== Tagln2, Transgelin-2 in Mus musculus (entries 1 to 213 of 639) ==

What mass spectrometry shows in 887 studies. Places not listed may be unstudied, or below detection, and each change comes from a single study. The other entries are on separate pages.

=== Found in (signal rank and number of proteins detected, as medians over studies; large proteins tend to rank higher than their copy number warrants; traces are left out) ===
  pancreatic cancer organoids  rank 5 of 5100 (1 study)
  peritoneal macrophages  rank 10 of 6800 (1 study)
  aortic root  rank 10 of 2400 (1 study)
  aorta  rank 12 of 2800 (6 studies, 9 to 32)
  mast cells  rank 24 of 6600 (1 study)
  renal proximal tubule cells  rank 14 of 2000 (1 study)
  peritoneal exudate cells  rank 27 of 4700 (1 study)
  γδT17 cells  rank 39 of 6100 (1 study)
  blood basophils  rank 31 of 3700 (1 study)
  glomeruli  rank 51 of 9700 (1 study)
  alveolar macrophages  rank 33 of 4000 (1 study)
  AML12 cells  rank 35 of 4100 (3 studies, 31 to 40)
  aortic arch  rank 23 of 1700 (3 studies, 12 to 33)
  hepatoma cells  rank 56 of 8600 (1 study)
  peritoneal mast cells  rank 42 of 4700 (1 study)
  E0771 cells  rank 48 of 6000 (1 study)
  MutuDC cells  rank 52 of 6400 (1 study)
  cardiac outflow tract  rank 52 of 6200 (1 study)
  Hoxb8 progenitor cells  rank 49 of 4800 (1 study)
  cytotoxic T cells  rank 58 of 6600 (5 studies, 45 to 83)
  NCU10K cells  rank 43 of 3600 (1 study)
  bone marrow monocytes  rank 46 of 4100 (1 study)
  leukemia stem cells  rank 58 of 6100 (2 studies, 30 to 87)
  spleen T cells  rank 44 of 3300 (1 study)
  CLU177 cells  rank 50 of 4100 (1 study)
  reprogrammed hepatocytes  rank 49 of 3800 (1 study)
  thoracic aorta  rank 52 of 4400 (2 studies, 25 to 80)
  activated T cells  rank 38 of 2300 (1 study)
  Hoxb8-derived macrophages  rank 60 of 5100 (2 studies, 20 to 100)
  macrophages  rank 62 of 5500 (2 studies, 38 to 86)
  preMegE bone marrow progenitors  rank 56 of 4200 (1 study)
  lung  rank 62 of 5000 (22 studies, middle half 35 to 120)
  lung fibroblasts  rank 73 of 7100 (1 study)
  kidney glomerulus  rank 82 of 8800 (1 study)
  iKras PDAC cells  rank 63 of 5100 (1 study)
  monocytic MDSCs  rank 38 of 1900 (1 study)
  C2C12 myotubes  rank 55 of 3800 (3 studies, 33 to 640)
  pancreatic cancer cells  rank 78 of 7100 (1 study)
  liver sinusoidal endothelial cells  rank 75 of 6500 (1 study)
  large intestine  rank 80 of 7300 (1 study)
  stomach  rank 84 of 7700 (3 studies, 68 to 93)
  RIL-175 cells  rank 42 of 1900 (1 study)
  Neuro-2a cells  rank 70 of 5200 (4 studies, 40 to 130)
  immortalized bone marrow-derived macrophages  rank 65 of 4400 (5 studies, 42 to 1200)
  MPC3 cells  rank 51 of 2500 (1 study)
  N9 microglia  rank 81 of 6300 (1 study)
  C2C12 myoblasts  rank 45 of 1700 (1 study)
  CD8+ T cells  rank 89 of 6500 (15 studies, middle half 56 to 250)
  gonadal white adipocytes  rank 97 of 7600 (1 study)
  spleen  rank 89 of 6100 (13 studies, middle half 64 to 130)
  osteoclasts  rank 67 of 3400 (1 study)
  activated splenocytes  rank 84 of 5000 (1 study)
  AML cells  rank 94 of 5600 (1 study)
  small cell lung cancer cells  rank 96 of 5700 (1 study)
  CD4+ T cells  rank 99 of 6100 (9 studies, middle half 61 to 110)
  Ba/F3 cells  rank 90 of 4900 (3 studies, 42 to 170)
  sublingual gland  rank 81 of 3900 (1 study)
  hematopoietic stem cells  rank 51 of 1500 (3 studies, 45 to 74)
  small intestine  rank 100 of 6000 (2 studies, 84 to 120)
  granulosa cells  rank 77 of 3200 (1 study)
  trachea  rank 49 of 1300 (1 study)
  lung adenocarcinoma cells  rank 110 of 5500 (1 study)
  preCFU-E bone marrow progenitors  rank 97 of 4400 (1 study)
  embryonic fibroblasts  rank 100 of 4800 (26 studies, middle half 61 to 150)
  Hepa 1-6 cells  rank 110 of 6100 (2 studies, 66 to 160)
  bone marrow-derived macrophages  rank 88 of 3600 (13 studies, middle half 62 to 120)
  blood progenitor cells  rank 140 of 8300 (1 study)
  carotid artery  rank 27 of 300 (1 study)
  type II pneumocytes  rank 63 of 1600 (1 study)
  mIMCD-3 cells  rank 110 of 5100 (2 studies, 80 to 150)
  muscle satellite cells  rank 85 of 2700 (1 study)
  pre-B cells  rank 92 of 3000 (2 studies, 42 to 140)
  Hoxb8-derived neutrophils  rank 110 of 3900 (1 study)
  bone marrow-derived dendritic cells (Mus musculus with Murine coronavirus)  rank 86 of 2600 (1 study)
  circle of Willis  rank 110 of 4000 (1 study)
  bone marrow-derived macrophages (Mus musculus with Mycobacterium avium)  rank 80 of 2100 (1 study)
  immortalized macrophages  rank 110 of 3400 (2 studies, 11 to 200)
  brain endothelial cells  rank 100 of 3100 (7 studies, 78 to 420)
  lung tumor  rank 130 of 5000 (2 studies, 120 to 140)
  pericytes  rank 130 of 5000 (1 study)
  muscle stem cells  rank 140 of 5900 (2 studies, 110 to 170)
  mammary tumor cells  rank 100 of 2800 (2 studies, 33 to 170)
  intestine  rank 150 of 6000 (4 studies, 39 to 340)
  natural killer cells  rank 130 of 4600 (2 studies, 39 to 220)
  fibroblasts  rank 160 of 6400 (2 studies)
  bone marrow myeloid cells  rank 34 of 300 (1 study)
  cultured microglia  rank 170 of 7000 (1 study)
  kidney abscess (Mus musculus with Staphylococcus aureus)  rank 91 of 2100 (1 study)
  skin fibroblasts  rank 150 of 5400 (1 study)
  bone marrow-derived dendritic cells  rank 110 of 2900 (2 studies, 96 to 120)
  TtT/GF cells  rank 89 of 2000 (1 study)
  LM3 cells  rank 150 of 5800 (1 study)
  bone marrow neutrophils  rank 130 of 4000 (3 studies, 34 to 1400)
  forepaw  rank 120 of 3500 (1 study)
  bone marrow stromal cells  rank 59 of 800 (1 study)
  jejunum  rank 140 of 4500 (4 studies, 69 to 210)
  colon  rank 120 of 3300 (12 studies, middle half 100 to 150)
  skin  rank 110 of 2600 (4 studies, 58 to 380)
  primary myoblasts  rank 160 of 5000 (2 studies, 69 to 240)
  fetal liver HSPCs  rank 140 of 3800 (1 study)
  bEnd.3 cells  rank 170 of 5300 (2 studies, 140 to 190)
  intestinal dendritic cells  rank 55 of 580 (1 study)
  lymph node T cells  rank 190 of 7000 (1 study)
  mesangial cells  rank 140 of 3500 (1 study)
  abscess interface (Mus musculus with Staphylococcus aureus)  rank 110 of 2200 (1 study)
  pulmonary artery smooth muscle cells  rank 110 of 2200 (1 study)
  calvarial osteoblasts  rank 160 of 4800 (1 study)
  liver endothelial cells  rank 150 of 4100 (1 study)
  colonic mucus  rank 94 of 1500 (1 study)
  forearm bone  rank 200 of 6400 (1 study)
  BV-2 cells  rank 190 of 6000 (5 studies, 100 to 230)
  pancreatic islets  rank 190 of 5500 (7 studies, 79 to 960)
  splenic red pulp macrophages  rank 200 of 6400 (1 study)
  peripheral nerve  rank 140 of 2900 (1 study)
  pancreatic beta cells  rank 130 of 2700 (2 studies, 120 to 150)
  cardiac endothelial cells  rank 120 of 2100 (1 study)
  periodontal ligament  rank 59 of 500 (1 study)
  glomerulus  rank 170 of 4200 (5 studies, 30 to 740)
  neuroblastoma tumor  rank 240 of 8200 (2 studies, 200 to 290)
  J774A.1 cells  rank 200 of 5900 (1 study)
  pelvis  rank 210 of 6100 (1 study)
  gonadal adipose tissue  rank 210 of 6400 (1 study)
  BMA3.1A7 cells  rank 200 of 5500 (1 study)
  cecal submucosal edema  rank 120 of 2100 (1 study)
  spinal cord macrophages  rank 250 of 8400 (1 study)
  colon (Mus musculus with Citrobacter rodentium)  rank 190 of 4700 (1 study)
  MEF cells  rank 200 of 5100 (1 study)
  CGR8 cells  rank 210 of 6000 (1 study)
  NIH-3T3 cells  rank 180 of 4600 (8 studies, middle half 150 to 210)
  bone marrow  rank 140 of 2600 (5 studies, 110 to 260)
  cecum  rank 180 of 4200 (1 study)
  ileum (Mus musculus with Schistosoma mansoni)  rank 91 of 1100 (1 study)
  kidney medullary cells  rank 180 of 4200 (1 study)
  colon contents  rank 13 of 21 (1 study)
  LSK hematopoietic stem and progenitor cells  rank 110 of 1500 (1 study)
  liver-recruited macrophages  rank 200 of 4600 (1 study)
  activated B cells  rank 250 of 7800 (2 studies, 250 to 260)
  ileum  rank 120 of 1600 (3 studies, 84 to 510)
  blood myeloid cells  rank 220 of 6000 (1 study)
  C2C12 cells  rank 230 of 6100 (2 studies, 33 to 420)
  alveolar type 2 cells  rank 180 of 3700 (1 study)
  Renca cells  rank 89 of 920 (1 study)
  femur  rank 180 of 3700 (2 studies, 140 to 220)
  spermatogonia  rank 230 of 5900 (2 studies, 210 to 250)
  hematopoietic progenitor cells  rank 240 of 6600 (1 study)
  hepatocellular carcinoma tumor  rank 100 of 1100 (1 study)
  subcutaneous white adipose tissue  rank 240 of 6100 (3 studies, 210 to 320)
  splenic CD4+ T cells  rank 130 of 1700 (1 study)
  RAW264.7 cells  rank 190 of 3800 (6 studies, 110 to 310)
  RAW264.7 cells (Mus musculus with Streptococcus suis)  rank 170 of 2800 (1 study)
  Paneth cells  rank 210 of 4600 (1 study)
  T cells  rank 220 of 5100 (4 studies, 55 to 640)
  LLC cells  rank 230 of 5500 (1 study)
  PMJ2-R cells  rank 61 of 370 (1 study)
  calvaria  rank 220 of 4600 (1 study)
  3T3-L1 adipocytes  rank 180 of 3000 (1 study)
  Paneth cells (Mus musculus with Salmonella enterica)  rank 230 of 4600 (1 study)
  back skin  rank 200 of 3600 (1 study)
  Th17 cells  rank 230 of 4600 (2 studies, 59 to 400)
  cortical astrocytes  rank 210 of 3900 (2 studies, 100 to 320)
  right atrium  rank 250 of 5500 (2 studies, 220 to 280)
  thymus  rank 300 of 7800 (3 studies, 250 to 310)
  kidney cortex  rank 150 of 1800 (1 study)
  gastric epithelial cells  rank 230 of 4400 (1 study)
  intestinal organoids  rank 240 of 4600 (3 studies, 160 to 420)
  somites  rank 330 of 7500 (1 study)
  spleen B cells  rank 290 of 5900 (2 studies, 250 to 330)
  bone marrow pro/pre-B cells  rank 240 of 4200 (1 study)
  Pfa1 embryonic fibroblasts  rank 170 of 1900 (1 study)
  cochlea  rank 140 of 1300 (1 study)
  middle cerebral artery  rank 130 of 1100 (1 study)
  ovary  rank 330 of 6900 (2 studies, 300 to 350)
  myeloid-derived suppressor cells  rank 73 of 340 (1 study)
  induced regulatory T cells  rank 250 of 3800 (1 study)
  pancreatic epithelial cells  rank 300 of 5400 (1 study)
  epididymal white adipose tissue  rank 280 of 4800 (5 studies, 180 to 650)
  T-cell blasts  rank 270 of 4100 (1 study)
  bone marrow inflammatory monocytes  rank 350 of 6700 (1 study)
  anterior presomitic mesoderm  rank 380 of 7500 (1 study)
  humerus  rank 69 of 240 (1 study)
  J774A.1 macrophages  rank 44 of 98 (1 study)
  superior mesenteric artery  rank 220 of 2400 (1 study)
  small mesenteric artery  rank 150 of 1100 (1 study)
  sciatic nerve  rank 280 of 3900 (4 studies, 130 to 510)
  colon crypt stem cells  rank 180 of 1600 (1 study)
  Th2 cells  rank 390 of 7200 (2 studies, 140 to 640)
  astrocytes  rank 380 of 6800 (2 studies, 40 to 720)
  kidney  rank 320 of 4600 (29 studies, middle half 200 to 470)
  IMG microglial cells  rank 410 of 7700 (2 studies, 260 to 560)
  glomerular endothelial cells  rank 300 of 4000 (1 study)
  colon secretory progenitor cells  rank 160 of 1100 (1 study)
  visceral adipose tissue  rank 380 of 6300 (2 studies, 280 to 470)
  preosteoclasts  rank 360 of 5600 (1 study)
  colon enterocytes  rank 190 of 1500 (1 study)
  bronchoalveolar lavage fluid  rank 130 of 690 (4 studies, 76 to 310)
  posterior presomitic mesoderm  rank 440 of 7400 (1 study)
  left atrium  rank 370 of 5300 (2 studies, 360 to 370)
  podocytes  rank 380 of 5500 (2 studies, 190 to 560)
  saliva  rank 270 of 2700 (1 study)
  seminal vesicle  rank 120 of 560 (1 study)
  lymph node fibroblastic reticular cells  rank 270 of 2800 (1 study)
  colon absorptive progenitor cells  rank 220 of 1600 (1 study)
  kidney tubules  rank 410 of 6100 (2 studies, 320 to 500)
  intestinal epithelial cells  rank 450 of 7300 (1 study)
  spinal cord stem cell cultures  rank 370 of 4900 (1 study)
  B cells  rank 420 of 6000 (3 studies, 220 to 490)
  colon epithelial cells  rank 370 of 4700 (5 studies, 51 to 460)
  synovial fluid  rank 240 of 2000 (1 study)
  dorsal root ganglion macrophages  rank 240 of 1900 (1 study)
  blastocyst  rank 360 of 4200 (5 studies, 51 to 3800)
  MIN6 cells  rank 420 of 5600 (2 studies, 380 to 470)
  proximal colon  rank 440 of 5900 (1 study)
  distal colon  rank 440 of 6000 (1 study)